**His1:CG33801 (Histone H1), Drosophila melanogaster**

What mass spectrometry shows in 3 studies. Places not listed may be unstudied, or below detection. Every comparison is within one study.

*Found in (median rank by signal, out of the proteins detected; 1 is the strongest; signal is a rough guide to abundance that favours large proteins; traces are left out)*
• flight muscle [#540 of 2200 (1 study)]

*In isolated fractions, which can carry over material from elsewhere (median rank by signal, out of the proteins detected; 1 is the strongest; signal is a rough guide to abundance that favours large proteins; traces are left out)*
• embryo, nucleus [#110 of 3600 (1 study)]
• Kc167 cells, nucleus [#890 of 3600 (1 study)]